CHIC2 – Cysteine-rich hydrophobic domain-containing protein 2 in Homo sapiens

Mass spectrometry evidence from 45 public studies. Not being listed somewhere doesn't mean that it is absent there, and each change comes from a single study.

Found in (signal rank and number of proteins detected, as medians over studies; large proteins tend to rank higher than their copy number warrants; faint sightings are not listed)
• IMR-90 cells  rank 1200 of 7500 (1 study)
• testis  rank 750 of 2000 (1 study)
• blood  rank 1000 of 3400 (1 study)
• iPSC-derived neural stem cells  rank 830 of 1500 (1 study)
• iPSC-derived neural stem cells (Homo sapiens with Zika virus)  rank 830 of 1500 (1 study)
• iPSC-derived neural stem cells (Homo sapiens with Dengue virus)  rank 860 of 1500 (1 study)
• U251 cells  rank 1800 of 3600 (1 study)
• iPSC-derived dopaminergic neurons  rank 2900 of 8800 (1 study)
• proximal tubular epithelial cells  rank 3700 of 6400 (1 study)
• WM239A cells  rank 4000 of 7100 (1 study)
• CD4+ T cells  rank 4300 of 7700 (1 study)
• fibroblasts  rank 4500 of 7600 (1 study)
• Huh7 cells  rank 4800 of 8600 (4 studies, 3700 to 6000)
• skin fibroblasts  rank 4600 of 7300 (2 studies, 3400 to 5800)
• HFFF2 cells  rank 4400 of 6700 (1 study)
• Huh7 cells (Homo sapiens with MERS coronavirus)  rank 4700 of 6900 (1 study)
• HFFF2 cells (Homo sapiens with Human betaherpesvirus 5)  rank 4700 of 6800 (1 study)
• MDA-MB-231 cells  rank 6000 of 9500 (2 studies, 5900 to 6100)
• MCF7 cells  rank 6000 of 8900 (1 study)

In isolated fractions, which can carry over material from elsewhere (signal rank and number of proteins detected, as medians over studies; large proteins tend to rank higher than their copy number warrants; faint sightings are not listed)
• HEK293T cells, extracellular vesicles  rank 480 of 2500 (1 study)
• HEK293T cells, lysosomes  rank 750 of 2600 (1 study)
• vascular smooth muscle cells, extracellular vesicles  rank 1100 of 3900 (1 study)
• A549 cells, late endosomes (Homo sapiens with Influenza A virus)  rank 1900 of 7200 (1 study)
• A549 cells, early endosomes (Homo sapiens with Influenza A virus)  rank 2000 of 7400 (1 study)

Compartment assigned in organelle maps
• mitochondrion (UniProt gives cell membrane and cytoplasmic vesicle)  NCI-H727 cells
• nucleus (UniProt gives cell membrane and cytoplasmic vesicle)  SGBS preadipocytes

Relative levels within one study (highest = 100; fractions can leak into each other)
• BT-549 cells 100, MDA-MB-231 cells 59, HCC1599 cells 56, HCC1937 cells 53, down to SUM185PE cells 42

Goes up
• large extracellular vesicles isolated from blood plasma of healthy adults | 7 days storage vs immediate processing, citrate tube | quantified only in Citrate 7 d (n=3)
• human Calu-3 lung adenocarcinoma cells | alpha variant SARS-CoV-2 (7 days) vs not infected | 1.3-fold (n=3)
• human HEK293T cells | MG132 vs DMSO in cysteine-free medium | quantified only in MG132 cys-free (n=4)
• human HT-1080 fibrosarcoma cells | elesclomol with CuCl2 vs vehicle (DMSO) | 1.7-fold (n=3)
• human HT-1080 fibrosarcoma cells | RSL3 vs vehicle (DMSO) | 1.4-fold (n=3)
• human Huh7 hepatoma cells | 10 mM FAC vs untreated | 1.8-fold (n=4)
• human Huh7 hepatoma cells | 10 mM FAC with copper vs untreated | 1.6-fold (n=4)
• H9 human embryonic stem cells differentiating into induced neurons by NGN2 induction | day 4 vs day 0 of neuronal differentiation | 1.6-fold (n=2)
• H9 human embryonic stem cells differentiating into induced neurons by NGN2 induction | day 6 vs day 0 of neuronal differentiation | 1.9-fold (n=2)
• H9 human embryonic stem cells differentiating into induced neurons by NGN2 induction | day 8 vs day 0 of neuronal differentiation | 1.8-fold (n=2)
• H9 human embryonic stem cells differentiating into induced neurons by NGN2 induction | day 10 vs day 0 of neuronal differentiation | 1.8-fold (n=2)
• H9 human embryonic stem cells differentiating into induced neurons by NGN2 induction | day 12 vs day 0 of neuronal differentiation | 1.9-fold (n=2)
• human Ff-I01 iPSCs differentiated into hepatocyte-like cells in 2D culture | day 7 of differentiation vs day 0 iPSCs | 2-fold (n=3)
• human Ff-I01 iPSCs differentiated into hepatocyte-like cells in 2D culture | day 9 of differentiation vs day 0 iPSCs | 1.7-fold (n=3)
• human Ff-I01 iPSCs differentiated into hepatocyte-like cells in 2D culture | day 11 of differentiation vs day 0 iPSCs | 1.7-fold (n=3)
• human Ff-I01 iPSCs differentiated into hepatocyte-like cells in 2D culture | day 13 of differentiation vs day 0 iPSCs | 2.1-fold (n=3); this study has 2 more such comparisons
• human JMSU1 bladder cancer cells | erdafitinib-resistant vs parental | 1.6-fold (n=3)
• lysosomes isolated by Lyso-IP from human K562 CRISPRi cells (total lysosomal extract) | MYLIP knockdown vs non-targeting control | 1.6-fold (n=3)
• lysosomes isolated by Lyso-IP from human K562 CRISPRi cells (total lysosomal extract) | ATP6V1E1 knockdown vs non-targeting control | 3-fold (n=3)
• human MDA-MB-231 breast cancer cells | palbociclib (7 days) vs DMSO, in serum-containing medium | 2-fold (n=2)
• human MDA-MB-231 breast cancer cells | palbociclib (7 days) vs DMSO, serum-free medium for the last 24 h | 1.3-fold (n=3)
• human MiaPaCa-2 pancreatic cancer cells | WEHI-092 (10 µM, 24 h) vs DMSO | 1.7-fold (n=5)
• human OCI-Ly18 diffuse large B cell lymphoma cells | EZH2 inhibitor vs DMSO | 1.6-fold (n=4)
• human OCI-Ly18 diffuse large B cell lymphoma cells | DOT1L inhibitor plus EZH2 inhibitor vs DMSO | 1.6-fold (n=4)
• human OCI-Ly7 diffuse large B cell lymphoma cells | EZH2 inhibitor vs DMSO | 1.8-fold (n=4)
• human SU-DHL-6 diffuse large B cell lymphoma cells | DOT1L inhibitor plus EZH2 inhibitor vs DMSO | 1.6-fold (n=4)
• formalin-fixed paraffin-embedded testis biopsies from men with azoospermia | Sertoli cell only syndrome vs obstructive azoospermia with normal spermatogenesis | 1.6-fold (n=9)
• small extracellular vesicles from human triple-negative breast cancer cells | chloroquine vs untreated | 2.1-fold (n=3)
• human naive pluripotent stem cells differentiated in 2D culture toward trophectoderm | 2% DMSO vs N2B27 medium without DMSO | 1.9-fold
• human UM-Chor1 chordoma cells expressing Cas9 | TBXT-inhibiting DARPin D4 vs control DARPin E3_5, both with non-targeting sgRNA | quantified only in TBXT inhibition (n=3)
• human UM-Chor1 chordoma cells expressing Cas9 | TBXT-inhibiting DARPin D4 vs control DARPin E3_5, both with IGFBP3 knockout | 14-fold (n=3)

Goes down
• human LNCaP prostate cancer cells vs human RWPE-1 benign prostate epithelial cells | LNCaP prostate cancer cells vs benign RWPE-1 cells, both in MEM | 2.4-fold (n=3)
• human RWPE-1 benign prostate epithelial cells | KSFM vs MEM culture medium in RWPE-1 cells | 1.8-fold (n=3)
• human U251 glioblastoma cells under continuous temozolomide treatment | temozolomide for 6 days vs untreated | 2.8-fold (n=5)

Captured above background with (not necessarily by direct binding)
• streptavidin pull-downs of biotinylated AviTag-ubiquitin from human HEK293T cells co-expressing HA-BirA fusions | BirA-TRIM2 wild type vs BirA alone, no proteasome inhibitor | 2-fold (n=2)

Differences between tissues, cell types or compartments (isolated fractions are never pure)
• Homo sapiens foreskin fibroblasts | nuclear vs cytoplasmic fraction, mock-infected | quantified only in Nucleus mock (n=3)
• extracellular vesicles from human MDA-MB-231 breast cancer cells | MoVes vs small EVs | 1.7-fold lower (n=3)